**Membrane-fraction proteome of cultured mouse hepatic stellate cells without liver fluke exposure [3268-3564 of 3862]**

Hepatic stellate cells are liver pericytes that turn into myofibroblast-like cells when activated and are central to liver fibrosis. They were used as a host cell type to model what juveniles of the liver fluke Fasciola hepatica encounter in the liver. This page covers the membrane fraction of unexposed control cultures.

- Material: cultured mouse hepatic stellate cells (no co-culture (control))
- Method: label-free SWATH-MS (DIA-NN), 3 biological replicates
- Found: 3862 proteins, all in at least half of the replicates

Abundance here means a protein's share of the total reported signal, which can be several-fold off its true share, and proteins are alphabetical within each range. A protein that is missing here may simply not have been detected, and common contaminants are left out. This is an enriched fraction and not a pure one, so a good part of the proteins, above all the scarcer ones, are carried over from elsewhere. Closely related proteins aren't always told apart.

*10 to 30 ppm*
- Abhd5 [Q9DBL9]
- Actr10 [Q9QZB7]
- Actr1b [Q8R5C5]
- Adgre5 [Q9Z0M6]
- Adnp [Q9Z103]
- Ago2 [Q8CJG0]
- Akr1b10 [D3Z494]
- Alas1 [Q8VC19]
- Aldh16a1 [Q571I9]
- Alg11 [Q3TZM9]
- Ascc3 [E9PZJ8]
- Aurkb [O70126]
- Birc6 [O88738]
- Blvra [Q9CY64]
- Bpnt1 [Q9Z0S1]
- Brox [Q8K2Q7]
- C2cd5 [Q7TPS5]
- C3 [P01027]
- Calhm2 [Q8VEC4]
- Carnmt1 [Q80UY1]
- Ccdc90b [Q8C3X2]
- Ccs [Q9WU84]
- Cdk12 [Q14AX6]
- Cnnm3 [Q32NY4]
- Commd5 [Q8R395]
- Coq5 [Q9CXI0]
- Cryab [P23927]
- Cttnbp2nl [Q99LJ0]
- Cwf19l1 [Q8CI33]
- Cyp4f16 [Q99N17]
- Dcun1d5 [Q9CXV9]
- Dhx36 [Q8VHK9]
- Dhx38 [Q80X98]
- Dnaaf10 [Q8BGF3]
- Dnajc2 [P54103]
- Dvl2 [Q60838]
- Eif2ak2 [Q03963]
- Eif2b3 [B1AUN2]
- Eif2b4 [Q61749]
- Elovl1 [Q9JLJ5]
- Endod1 [Q8C522]
- Epb41l4a [P52963]
- Ephb4 [P54761]
- Exoc3 [Q6KAR6]
- Extl2 [Q9ES89]
- Fam210a [Q8BGY7]
- Fam91a1 [Q3UVG3]
- Fastkd5 [Q7TMV3]
- Fbxo22 [Q78JE5]
- Fcf1 [Q9CTH6]
- Foxk1 [P42128]
- Gcc2 [Q8CHG3]
- Gdi1 [P50396]
- Ghdc [Q99J23]
- Gipc1 [Q9Z0G0]
- Glo1 [Q9CPU0]
- Gm55359 [A0A2I3BQS8]
- Gnb4 [P29387]
- Gnl3l [Q6PGG6]
- Gpatch11 [Q3UFS4]
- Grem1 [O70326]
- Gsdmd [Q9D8T2]
- Gstm5 [P48774]
- Gys1 [Q9Z1E4]
- Hagh [Q99KB8]
- Hspa14 [Q99M31]
- Icmt [Q9EQK7]
- Ints1 [Q6P4S8]
- Ints8 [Q80V86]
- Irf2bpl [Q8K3X4]
- Isg20l2 [Q3U1G5]
- Isoc1 [Q91V64]
- Kif11 [Q6P9P6]
- Ltbp3 [Q61810]
- Lyrm2 [Q8R033]
- Man2b1 [O09159]
- Map1a [Q9QYR6]
- Map7d1 [A2AJI0]
- Mboat7 [Q8CHK3]
- Med23 [Q80YQ2]
- Med4 [Q9CQA5]
- Memo1 [Q91VH6]
- Mepce [Q8K3A9]
- Met [P16056]
- Metap2 [O08663]
- Mpi [Q924M7]
- Mpv17 [P19258]
- Mta1 [Q8K4B0]
- Myo1e [E9Q634]
- Nap1l4 [Q78ZA7]
- Ncapg [E9PWG6]
- Nckap1 [P28660]
- Ndufaf1 [Q9CWX2]
- Ndufv3 [Q8BK30]
- Necap1 [Q9CR95]
- Nedd8 [P29595]
- Neo1 [P97798]
- Nle1 [Q8VEJ4]
- Nrdc [Q8BHG1]
- Nsun4 [Q9CZ57]
- Nsun5 [Q8K4F6]
- Nudt3 [Q9JI46]
- Obsl1 [D3YYU8]
- Oxsr1 [Q6P9R2]
- P3h2 [Q8CG71]
- Pak1 [O88643]
- Papola [Q61183]
- Pcm1 [Q9R0L6]
- Pdcd2 [P46718]
- Pex5 [O09012]
- Pgls [Q9CQ60]
- Pih1d1 [Q9CQJ2]
- Pinx1 [Q9CZX5]
- Pip4k2b [Q80XI4]
- Pithd1 [Q8BWR2]
- Plcb3 [P51432]
- Pltp [P55065]
- Poglut3 [G5E897]
- Polb [Q8K409]
- Polr1f [Q78WZ7]
- Polr2c [P97760]
- Pom121 [Q8K3Z9]
- Ppat [Q8CIH9]
- Ppil3 [Q9D6L8]
- Ppp4r2 [Q0VGB7]
- Pptc7 [Q6NVE9]
- Prkar2b [P31324]
- Prkra [Q9WTX2]
- Procr [Q64695]
- Psip1 [Q99JF8]
- Psmf1 [Q8BHL8]
- Ptdss1 [Q99LH2]
- Ptms [Q9D0J8]
- Qsox2 [Q3TMX7]
- Rfc1 [P35601]
- Rint1 [Q8BZ36]
- Rock2 [P70336]
- Rps19bp1 [Q8C6B9]
- Rsrc2 [A2RTL5]
- RtcA [Q9D7H3]
- Sardh [Q99LB7]
- Sbds [P70122]
- Scyl1 [Q9EQC5]
- Scyl2 [Q8CFE4]
- Sec11c [Q9D8V7]
- Sh3bp4 [Q921I6]
- Sh3glb2 [Q8R3V5]
- Shmt1 [P50431]
- Sirt2 [Q8VDQ8]
- Slc12a5/Slc12a6 [Q91V14]
- Slc66a3 [Q8C6U2]
- Smarcb1 [Q9Z0H3]
- Son [Q9QX47]
- Spats2 [Q8K1N4]
- Spns1 [Q8R0G7]
- Spout1 [Q3UHX9]
- Stam2 [O88811]
- Stat3 [P42227]
- Strn4 [P58404]
- Supv3l1 [Q80YD1]
- Tbcb [Q9D1E6]
- Tcaf2 [Q921K8]
- Tex2 [Q6ZPJ0]
- Tfam [P40630]
- Tfg [Q9Z1A1]
- Thumpd1 [Q99J36]
- Timm8a1 [Q9WVA2]
- Tmem104 [Q3TB48]
- Top1 [Q04750]
- Tpbg [Q9Z0L0]
- Tram2 [Q924Z5]
- transcript=maker-scaffold10x_1476_pilon-snap-gene-0.42-mRNA-1 [maker-scaffold10x_1476_pilon-snap-gene-0]
- Trappc12 [Q8K2L8]
- Trim56 [Q80VI1]
- Trip11 [E9Q512]
- Trub2 [Q91WG3]
- Tsen34 [Q8BMZ5]
- Tssc4 [Q9JHE7]
- Ttyh3 [Q6P5F7]
- Tubal3 [Q3UX10]
- Twf2 [Q9Z0P5]
- Ubap2 [Q91VX2]
- Ube2h [P62257]
- Ubr4 [A2AN08]
- Uck2 [Q99PM9]
- Uqcc2 [Q9CQY6]
- Uqcc4 [Q6RUT7]
- Usp15 [Q8R5H1]
- Vps13c [Q8BX70]
- Vps28 [Q9D1C8]
- Vwa5a [Q99KC8]
- Washc3 [Q9CR27]
- Washc4 [Q3UMB9]
- Washc5 [Q8C2E7]
- Wipi2 [Q80W47]
- Ythdf3 [Q8BYK6]
- Zc3h15 [Q3TIV5]
- Zc3h4 [Q6ZPZ3]
- Zdhhc3 [Q8R173]
- Znf622 [Q91VY9]

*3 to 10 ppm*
- Abca3 [Q8R420]
- Abhd17b [Q7M759]
- Acad11 [Q80XL6]
- Anp32e [P97822]
- Armcx2 [Q6A058]
- Ascc1 [Q9D8Z1]
- Ash2l [Q91X20]
- Atrn [Q9WU60]
- B4galt7 [Q8R087]
- Bcat1 [P24288]
- Blvrb [Q923D2]
- Btd [Q8CIF4]
- Cactin [Q9CS00]
- Cbr3 [Q8K354]
- Cd302 [Q9DCG2]
- Cdr2l [A2A6T1]
- Clasp2 [Q8BRT1]
- Copz2 [Q9JHH9]
- Cul5 [Q9D5V5]
- Dbi [P31786]
- Dbt [P53395]
- Dcp1a [Q91YD3]
- Ddx49 [Q4FZF3]
- Dhx29 [Q6PGC1]
- Dpp9 [Q8BVG4]
- Ext2 [P70428]
- Fhl3 [Q9R059]
- Frk [Q922K9]
- Frmd8 [Q3UFK8]
- Golga4 [Q91VW5]
- Gtpbp1 [O08582]
- Gyg1 [Q9R062]
- Hddc2 [Q3SXD3]
- Hmgn2 [P09602]
- Hsd17b8 [P50171]
- Ifi30 [Q9ESY9]
- Ldb1 [P70662]
- Loxl3 [Q9Z175]
- Lpgat1 [Q91YX5]
- Lrp1b [Q9JI18]
- Lrrc8a [Q80WG5]
- Map1s [Q8C052]
- Mcrip1 [Q3UGS4]
- Med1 [Q925J9]
- Med30 [Q9CQI9]
- Mlf2 [Q99KX1]
- Naaa [Q9D7V9]
- Ncdn [Q9Z0E0]
- Nme6 [O88425]
- Nudt8 [Q9CR24]
- Ormdl1 [Q921I0]
- Osbpl11 [Q8CI95]
- Pacsin3 [Q99JB8]
- Pafah1b2 [Q61206]
- Patl1 [Q3TC46]
- Pex13 [Q9D0K1]
- Prr11 [Q8BHE0]
- Psme3ip1 [Q91WE2]
- Ptk2 [P34152]
- Ptprk [P35822]
- Pus7 [Q91VU7]
- Q6PIU9 Uncharacterized protein FLJ45252 homolog
- Ranbp10 [Q6VN19]
- Ranbp9 [P69566]
- Rasa1 [E9PYG6]
- Riox1 [Q9JJF3]
- RO60 [O08848]
- Rprd2 [Q6NXI6]
- Rtf1 [A2AQ19]
- Rusf1 [A0A0R4J0B5]
- Sfxn2 [Q925N2]
- Slain2 [Q8CI08]
- Slc25a30 [Q9CR58]
- Slc25a32 [Q8BMG8]
- Slc25a40 [Q8BGP6]
- Slit3 [Q9WVB4]
- Smarce1 [O54941]
- Snapin [Q9Z266]
- Spart [Q8R1X6]
- Sqor [Q9R112]
- Ston1 [Q8CDJ8]
- Tbc1d5 [Q80XQ2]
- Tent4b [Q68ED3]
- Tjap1 [Q9DCD5]
- Tjp2 [Q9Z0U1]
- Tle3 [Q08122]
- Tmem115 [Q9WUH1]
- transcript=maker-scaffold10x_933_pilon-snap-gene-0.85-mRNA-1 [maker-scaffold10x_933_pilon-snap-gene-0.]
- Trappc10 [Q3TLI0]
- Trip6 [Q9Z1Y4]
- Trmt1l [A2RSY6]
- Trmt2a [Q8BNV1]
- Uba6 [Q8C7R4]
- Ublcp1 [Q8BGR9]
- Unc45a [Q99KD5]
- Uxs1 [Q91XL3]
- Xpo7 [Q9EPK7]